# ATG5 (Autophagy protein 5) in Gallus gallus

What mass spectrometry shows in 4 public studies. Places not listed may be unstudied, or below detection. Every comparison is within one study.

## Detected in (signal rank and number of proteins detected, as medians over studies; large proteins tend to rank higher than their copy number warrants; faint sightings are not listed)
DT40 cells	no. 3000 of 5100 (2 studies, 2800 to 3300)
brain	no. 3700 of 6300 (1 study)
chondrogenic micromass culture	no. 3900 of 5900 (1 study)

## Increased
chondrogenic micromass cultures from chicken embryonic limb bud chondroprogenitor cells; day 15 vs day 1 of chondrogenic culture: 1.5x (n=3)
chondrogenic micromass cultures from chicken embryonic limb bud chondroprogenitor cells; day 6 vs day 1 of chondrogenic culture: 1.6x (n=3)